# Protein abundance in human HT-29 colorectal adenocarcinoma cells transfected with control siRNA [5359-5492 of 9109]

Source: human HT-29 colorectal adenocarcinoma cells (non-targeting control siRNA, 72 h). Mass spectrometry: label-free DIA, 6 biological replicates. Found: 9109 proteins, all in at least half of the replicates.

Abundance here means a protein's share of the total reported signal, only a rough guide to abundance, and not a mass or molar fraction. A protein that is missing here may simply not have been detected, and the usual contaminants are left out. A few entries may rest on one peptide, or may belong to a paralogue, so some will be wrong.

{"symbol": "ATR", "protein_id": "Q13535", "protein": "Serine/threonine-protein kinase ATR", "abundance (ppm)": 19}
{"symbol": "HSPA13", "protein_id": "P48723", "protein": "Heat shock 70 kDa protein 13", "abundance (ppm)": 19}
{"symbol": "POLR2J", "protein_id": "P52435", "protein": "DNA-directed RNA polymerase II subunit RPB11-a", "abundance (ppm)": 19}
{"symbol": "BRD8", "protein_id": "Q9H0E9", "protein": "Bromodomain-containing protein 8", "abundance (ppm)": 19}
{"symbol": "MED27", "protein_id": "Q6P2C8", "protein": "Mediator of RNA polymerase II transcription subunit 27", "abundance (ppm)": 19}
{"symbol": "CMTM4", "protein_id": "Q8IZR5", "protein": "CKLF-like MARVEL transmembrane domain-containing protein 4", "abundance (ppm)": 19}
{"symbol": "PIBF1", "protein_id": "Q8WXW3", "protein": "Progesterone-induced-blocking factor 1", "abundance (ppm)": 19}
{"symbol": "CENPS", "protein_id": "Q8N2Z9", "protein": "Centromere protein S", "abundance (ppm)": 19}
{"symbol": "POP5", "protein_id": "Q969H6", "protein": "Ribonuclease P/MRP protein subunit POP5", "abundance (ppm)": 19}
{"symbol": "FSAF1", "protein_id": "Q8NDD1", "protein": "40S small subunit processome assembly factor 1", "abundance (ppm)": 19}
{"symbol": "DSN1", "protein_id": "Q9H410", "protein": "Kinetochore-associated protein DSN1 homolog", "abundance (ppm)": 19}
{"symbol": "QPRT", "protein_id": "Q15274", "protein": "Nicotinate-nucleotide pyrophosphorylase [carboxylating]", "abundance (ppm)": 19}
{"symbol": "PRKACA", "protein_id": "P17612", "protein": "cAMP-dependent protein kinase catalytic subunit alpha", "abundance (ppm)": 19}
{"symbol": "RAB3IP", "protein_id": "Q96QF0", "protein": "Rab-3A-interacting protein", "abundance (ppm)": 19}
{"symbol": "INPP5K", "protein_id": "Q9BT40", "protein": "Inositol polyphosphate 5-phosphatase K", "abundance (ppm)": 19}
{"symbol": "GALT", "protein_id": "P07902", "protein": "Galactose-1-phosphate uridylyltransferase", "abundance (ppm)": 19}
{"symbol": "TPRN", "protein_id": "Q4KMQ1", "protein": "Taperin", "abundance (ppm)": 19}
{"symbol": "SLC38A2", "protein_id": "Q96QD8", "protein": "Sodium-coupled neutral amino acid symporter 2", "abundance (ppm)": 19}
{"symbol": "PFKFB3", "protein_id": "Q16875", "protein": "6-phosphofructo-2-kinase/fructose-2,6-bisphosphatase 3", "abundance (ppm)": 19}
{"symbol": "UBE2G1", "protein_id": "P62253", "protein": "Ubiquitin-conjugating enzyme E2 G1", "abundance (ppm)": 19}
{"symbol": "YEATS4", "protein_id": "O95619", "protein": "YEATS domain-containing protein 4", "abundance (ppm)": 19}
{"symbol": "TNFRSF21", "protein_id": "O75509", "protein": "Tumor necrosis factor receptor superfamily member 21", "abundance (ppm)": 19}
{"symbol": "FOXK2", "protein_id": "Q01167", "protein": "Forkhead box protein K2", "abundance (ppm)": 19}
{"symbol": "PTRH1", "protein_id": "Q86Y79", "protein": "Peptidyl-tRNA hydrolase", "abundance (ppm)": 19}
{"symbol": "EEF1AKMT1", "protein_id": "Q8WVE0", "protein": "EEF1A lysine methyltransferase 1", "abundance (ppm)": 19}
{"symbol": "MLST8", "protein_id": "Q9BVC4", "protein": "Target of rapamycin complex subunit LST8", "abundance (ppm)": 19}
{"symbol": "DENND11", "protein_id": "A4D1U4", "protein": "DENN domain-containing protein 11", "abundance (ppm)": 19}
{"symbol": "CRTC2", "protein_id": "Q53ET0", "protein": "CREB-regulated transcription coactivator 2", "abundance (ppm)": 19}
{"symbol": "SVIL", "protein_id": "O95425", "protein": "Supervillin", "abundance (ppm)": 19}
{"symbol": "WDR37", "protein_id": "Q9Y2I8", "protein": "WD repeat-containing protein 37", "abundance (ppm)": 19}
{"symbol": "TCF20", "protein_id": "Q9UGU0", "protein": "Transcription factor 20", "abundance (ppm)": 19}
{"symbol": "HIRIP3", "protein_id": "Q9BW71", "protein": "HIRA-interacting protein 3", "abundance (ppm)": 19}
{"symbol": "WBP4", "protein_id": "O75554", "protein": "WW domain-binding protein 4", "abundance (ppm)": 19}
{"symbol": "IGSF3", "protein_id": "O75054", "protein": "Immunoglobulin superfamily member 3", "abundance (ppm)": 19}
{"symbol": "DCP2", "protein_id": "Q8IU60", "protein": "m7GpppN-mRNA hydrolase", "abundance (ppm)": 19}
{"symbol": "BCL2L15", "protein_id": "Q5TBC7", "protein": "Bcl-2-like protein 15", "abundance (ppm)": 19}
{"symbol": "BRAF", "protein_id": "P15056", "protein": "Serine/threonine-protein kinase B-raf", "abundance (ppm)": 19}
{"symbol": "KNL1", "protein_id": "Q8NG31", "protein": "Outer kinetochore KNL1 complex subunit KNL1", "abundance (ppm)": 19}
{"symbol": "SMAP2", "protein_id": "Q8WU79", "protein": "Stromal membrane-associated protein 2", "abundance (ppm)": 19}
{"symbol": "CLMN", "protein_id": "Q96JQ2", "protein": "Calmin", "abundance (ppm)": 19}
{"symbol": "RABL2B", "protein_id": "Q9UNT1", "protein": "Rab-like protein 2B", "abundance (ppm)": 19}
{"symbol": "ACAD10", "protein_id": "Q6JQN1", "protein": "Acyl-CoA dehydrogenase family member 10", "abundance (ppm)": 19}
{"symbol": "MED4", "protein_id": "Q9NPJ6", "protein": "Mediator of RNA polymerase II transcription subunit 4", "abundance (ppm)": 19}
{"symbol": "MNAT1", "protein_id": "P51948", "protein": "CDK-activating kinase assembly factor MAT1", "abundance (ppm)": 19}
{"symbol": "GRAMD1B", "protein_id": "Q3KR37", "protein": "Protein Aster-B", "abundance (ppm)": 19}
{"symbol": "EP400", "protein_id": "Q96L91", "protein": "E1A-binding protein p400", "abundance (ppm)": 19}
{"symbol": "RABGEF1", "protein_id": "Q9UJ41", "protein": "Rab5 GDP/GTP exchange factor", "abundance (ppm)": 19}
{"symbol": "KBTBD4", "protein_id": "Q9NVX7", "protein": "Kelch repeat and BTB domain-containing protein 4", "abundance (ppm)": 19}
{"symbol": "PET100", "protein_id": "P0DJ07", "protein": "Protein PET100 homolog, mitochondrial", "abundance (ppm)": 19}
{"symbol": "NUDT8", "protein_id": "Q8WV74", "protein": "Mitochondrial coenzyme A diphosphatase NUDT8", "abundance (ppm)": 19}
{"symbol": "SIRT5", "protein_id": "Q9NXA8", "protein": "NAD-dependent protein deacylase sirtuin-5, mitochondrial", "abundance (ppm)": 18}
{"symbol": "HEMK2", "protein_id": "Q9Y5N5", "protein": "Methyltransferase HEMK2", "abundance (ppm)": 18}
{"symbol": "RAD18", "protein_id": "Q9NS91", "protein": "E3 ubiquitin-protein ligase RAD18", "abundance (ppm)": 18}
{"symbol": "CTH", "protein_id": "P32929", "protein": "Cystathionine gamma-lyase", "abundance (ppm)": 18}
{"symbol": "SLC37A3", "protein_id": "Q8NCC5", "protein": "Sugar phosphate exchanger 3", "abundance (ppm)": 18}
{"symbol": "PRDM10", "protein_id": "Q9NQV6", "protein": "PR domain zinc finger protein 10", "abundance (ppm)": 18}
{"symbol": "RUNDC1", "protein_id": "Q96C34", "protein": "RUN domain-containing protein 1", "abundance (ppm)": 18}
{"symbol": "GTF2E1", "protein_id": "P29083", "protein": "General transcription factor IIE subunit 1", "abundance (ppm)": 18}
{"symbol": "TMEM135", "protein_id": "Q86UB9", "protein": "Transmembrane protein 135", "abundance (ppm)": 18}
{"symbol": "HDAC5", "protein_id": "Q9UQL6", "protein": "Histone deacetylase 5", "abundance (ppm)": 18}
{"symbol": "NOS1AP", "protein_id": "O75052", "protein": "Carboxyl-terminal PDZ ligand of neuronal nitric oxide synthase protein", "abundance (ppm)": 18}
{"symbol": "SCFD2", "protein_id": "Q8WU76", "protein": "Sec1 family domain-containing protein 2", "abundance (ppm)": 18}
{"symbol": "CNOT8", "protein_id": "Q9UFF9", "protein": "CCR4-NOT transcription complex subunit 8", "abundance (ppm)": 18}
{"symbol": "SMG7", "protein_id": "Q92540", "protein": "Nonsense-mediated mRNA decay factor SMG7", "abundance (ppm)": 18}
{"symbol": "TGFB1", "protein_id": "P01137", "protein": "Transforming growth factor beta-1 proprotein", "abundance (ppm)": 18}
{"symbol": "CHAF1A", "protein_id": "Q13111", "protein": "Chromatin assembly factor 1 subunit A", "abundance (ppm)": 18}
{"symbol": "TMEM128", "protein_id": "Q5BJH2", "protein": "Transmembrane protein 128", "abundance (ppm)": 18}
{"symbol": "LONRF3", "protein_id": "Q496Y0", "protein": "LON peptidase N-terminal domain and RING finger protein 3", "abundance (ppm)": 18}
{"symbol": "IFI44", "protein_id": "Q8TCB0", "protein": "Interferon-induced protein 44", "abundance (ppm)": 18}
{"symbol": "CACNA1A", "protein_id": "O00555", "protein": "Voltage-dependent P/Q-type calcium channel subunit alpha-1A", "abundance (ppm)": 18}
{"symbol": "TEP1", "protein_id": "Q99973", "protein": "Telomerase protein component 1", "abundance (ppm)": 18}
{"symbol": "EMC10", "protein_id": "Q5UCC4", "protein": "ER membrane protein complex subunit 10", "abundance (ppm)": 18}
{"symbol": "TRMU", "protein_id": "O75648", "protein": "Mitochondrial tRNA-specific 2-thiouridylase 1", "abundance (ppm)": 18}
{"symbol": "KCTD10", "protein_id": "Q9H3F6", "protein": "BTB/POZ domain-containing adapter for CUL3-mediated RhoA degradation protein 3", "abundance (ppm)": 18}
{"symbol": "DERL2", "protein_id": "Q9GZP9", "protein": "Derlin-2", "abundance (ppm)": 18}
{"symbol": "CHCHD4", "protein_id": "Q8N4Q1", "protein": "Mitochondrial intermembrane space import and assembly protein 40", "abundance (ppm)": 18}
{"symbol": "ATRAID", "protein_id": "Q6UW56", "protein": "All-trans retinoic acid-induced differentiation factor", "abundance (ppm)": 18}
{"symbol": "METTL15", "protein_id": "A6NJ78", "protein": "12S rRNA N(4)-cytidine methyltransferase METTL15", "abundance (ppm)": 18}
{"symbol": "SRFBP1", "protein_id": "Q8NEF9", "protein": "Serum response factor-binding protein 1", "abundance (ppm)": 18}
{"symbol": "PPP6R2", "protein_id": "O75170", "protein": "Serine/threonine-protein phosphatase 6 regulatory subunit 2", "abundance (ppm)": 18}
{"symbol": "CDC42EP1", "protein_id": "Q00587", "protein": "Cdc42 effector protein 1", "abundance (ppm)": 18}
{"symbol": "ADGRE2", "protein_id": "Q9UHX3", "protein": "Adhesion G protein-coupled receptor E2", "abundance (ppm)": 18}
{"symbol": "MACF1", "protein_id": "Q9UPN3", "protein": "Microtubule-actin cross-linking factor 1, isoforms 1/2/3/4/5", "abundance (ppm)": 18}
{"symbol": "TPBG", "protein_id": "Q13641", "protein": "Trophoblast glycoprotein", "abundance (ppm)": 18}
{"symbol": "TIMELESS", "protein_id": "Q9UNS1", "protein": "Protein timeless homolog", "abundance (ppm)": 18}
{"symbol": "RAI1", "protein_id": "Q7Z5J4", "protein": "Retinoic acid-induced protein 1", "abundance (ppm)": 18}
{"symbol": "TBXAS1", "protein_id": "P24557", "protein": "Thromboxane-A synthase", "abundance (ppm)": 18}
{"symbol": "ALCAM", "protein_id": "Q13740", "protein": "CD166 antigen", "abundance (ppm)": 18}
{"symbol": "R3HCC1L", "protein_id": "Q7Z5L2", "protein": "Coiled-coil domain-containing protein R3HCC1L", "abundance (ppm)": 18}
{"symbol": "FBXW9", "protein_id": "Q5XUX1", "protein": "F-box/WD repeat-containing protein 9", "abundance (ppm)": 18}
{"symbol": "NCK2", "protein_id": "O43639", "protein": "Cytoplasmic protein NCK2", "abundance (ppm)": 18}
{"symbol": "CMC2", "protein_id": "Q9NRP2", "protein": "COX assembly mitochondrial protein 2 homolog", "abundance (ppm)": 18}
{"symbol": "USP11", "protein_id": "P51784", "protein": "Ubiquitin carboxyl-terminal hydrolase 11", "abundance (ppm)": 18}
{"symbol": "SEMA3C", "protein_id": "Q99985", "protein": "Semaphorin-3C", "abundance (ppm)": 18}
{"symbol": "VMA12", "protein_id": "Q8N511", "protein": "Vacuolar ATPase assembly protein VMA12", "abundance (ppm)": 18}
{"symbol": "PIAS2", "protein_id": "O75928", "protein": "E3 SUMO-protein ligase PIAS2", "abundance (ppm)": 18}
{"symbol": "MINDY3", "protein_id": "Q9H8M7", "protein": "Ubiquitin carboxyl-terminal hydrolase MINDY-3", "abundance (ppm)": 18}
{"symbol": "RALBP1", "protein_id": "Q15311", "protein": "RalA-binding protein 1", "abundance (ppm)": 18}
{"symbol": "MTERF4", "protein_id": "Q7Z6M4", "protein": "Transcription termination factor 4, mitochondrial", "abundance (ppm)": 18}
{"symbol": "UGGT2", "protein_id": "Q9NYU1", "protein": "UDP-glucose:glycoprotein glucosyltransferase 2", "abundance (ppm)": 18}
{"symbol": "TRAPPC11", "protein_id": "Q7Z392", "protein": "Trafficking protein particle complex subunit 11", "abundance (ppm)": 18}
{"symbol": "PCM1", "protein_id": "Q15154", "protein": "Pericentriolar material 1 protein", "abundance (ppm)": 18}
{"symbol": "ACAP3", "protein_id": "Q96P50", "protein": "Arf-GAP with coiled-coil, ANK repeat and PH domain-containing protein 3", "abundance (ppm)": 18}
{"symbol": "TYW5", "protein_id": "A2RUC4", "protein": "tRNA wybutosine-synthesizing protein 5", "abundance (ppm)": 18}
{"symbol": "TBC1D13", "protein_id": "Q9NVG8", "protein": "TBC1 domain family member 13", "abundance (ppm)": 18}
{"symbol": "ITSN2", "protein_id": "Q9NZM3", "protein": "Intersectin-2", "abundance (ppm)": 18}
{"symbol": "DMAC2", "protein_id": "Q9NW81", "protein": "Distal membrane-arm assembly complex protein 2", "abundance (ppm)": 18}
{"symbol": "MED13", "protein_id": "Q9UHV7", "protein": "Mediator of RNA polymerase II transcription subunit 13", "abundance (ppm)": 18}
{"symbol": "POLR1F", "protein_id": "Q3B726", "protein": "DNA-directed RNA polymerase I subunit RPA43", "abundance (ppm)": 18}
{"symbol": "ERVK3-1", "protein_id": "B3KNS4", "protein": "Endogenous retrovirus group K3 member 1", "abundance (ppm)": 18}
{"symbol": "POLE4", "protein_id": "Q9NR33", "protein": "DNA polymerase epsilon subunit 4", "abundance (ppm)": 18}
{"symbol": "LIG4", "protein_id": "P49917", "protein": "DNA ligase 4", "abundance (ppm)": 18}
{"symbol": "PLCG1", "protein_id": "P19174", "protein": "1-phosphatidylinositol 4,5-bisphosphate phosphodiesterase gamma-1", "abundance (ppm)": 18}
{"symbol": "PHF10", "protein_id": "Q8WUB8", "protein": "PHD finger protein 10", "abundance (ppm)": 18}
{"symbol": "PERP", "protein_id": "Q96FX8", "protein": "p53 apoptosis effector related to PMP-22", "abundance (ppm)": 18}
{"symbol": "ATP11B", "protein_id": "Q9Y2G3", "protein": "Phospholipid-transporting ATPase IF", "abundance (ppm)": 18}
{"symbol": "TGIF1", "protein_id": "Q15583", "protein": "Homeobox protein TGIF1", "abundance (ppm)": 18}
{"symbol": "MLPH", "protein_id": "Q9BV36", "protein": "Melanophilin", "abundance (ppm)": 18}
{"symbol": "LGALSL", "protein_id": "Q3ZCW2", "protein": "Galectin-related protein", "abundance (ppm)": 18}
{"symbol": "ARB2A", "protein_id": "Q8WUF8", "protein": "Cotranscriptional regulator ARB2A", "abundance (ppm)": 18}
{"symbol": "KPNA7", "protein_id": "A9QM74", "protein": "Importin subunit alpha-8", "abundance (ppm)": 18}
{"symbol": "NSMCE4A", "protein_id": "Q9NXX6", "protein": "Non-structural maintenance of chromosomes element 4 homolog A", "abundance (ppm)": 18}
{"symbol": "TJAP1", "protein_id": "Q5JTD0", "protein": "Tight junction-associated protein 1", "abundance (ppm)": 18}
{"symbol": "EMSY", "protein_id": "Q7Z589", "protein": "BRCA2-interacting transcriptional repressor EMSY", "abundance (ppm)": 18}
{"symbol": "CTDSP1", "protein_id": "Q9GZU7", "protein": "Carboxy-terminal domain RNA polymerase II polypeptide A small phosphatase 1", "abundance (ppm)": 18}
{"symbol": "CDK8", "protein_id": "P49336", "protein": "Cyclin-dependent kinase 8", "abundance (ppm)": 18}
{"symbol": "PDZK1", "protein_id": "Q5T2W1", "protein": "Na(+)/H(+) exchange regulatory cofactor NHE-RF3", "abundance (ppm)": 18}
{"symbol": "RAPH1", "protein_id": "Q70E73", "protein": "Ras-associated and pleckstrin homology domains-containing protein 1", "abundance (ppm)": 18}
{"symbol": "TRMT10A", "protein_id": "Q8TBZ6", "protein": "tRNA methyltransferase 10 homolog A", "abundance (ppm)": 18}
{"symbol": "DAB2IP", "protein_id": "Q5VWQ8", "protein": "Disabled homolog 2-interacting protein", "abundance (ppm)": 18}
{"symbol": "MIS12", "protein_id": "Q9H081", "protein": "Protein MIS12 homolog", "abundance (ppm)": 18}
{"symbol": "TIMM29", "protein_id": "Q9BSF4", "protein": "Mitochondrial import inner membrane translocase subunit Tim29", "abundance (ppm)": 18}
{"symbol": "PECR", "protein_id": "Q9BY49", "protein": "Peroxisomal trans-2-enoyl-CoA reductase", "abundance (ppm)": 18}
{"symbol": "METTL9", "protein_id": "Q9H1A3", "protein": "Protein-L-histidine N-pros-methyltransferase", "abundance (ppm)": 18}